**Similar to putative protein (5S487) (RGD1310819), Rattus norvegicus [D3ZBU7]**

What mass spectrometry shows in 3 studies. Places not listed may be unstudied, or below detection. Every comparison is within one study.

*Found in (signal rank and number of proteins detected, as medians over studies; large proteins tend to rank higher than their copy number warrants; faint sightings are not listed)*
- spermatids	rank 1500 of 4200 (1 study)
- spermatocytes	rank 1600 of 4300 (1 study)
- neurointermediate lobe of pituitary	rank 4600 of 7800 (1 study)

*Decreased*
- colonic epithelial cells isolated from male Wistar Munich rats; bile acid diet (1% w/w, 10 days) vs control diet: 1.4-fold (n=5)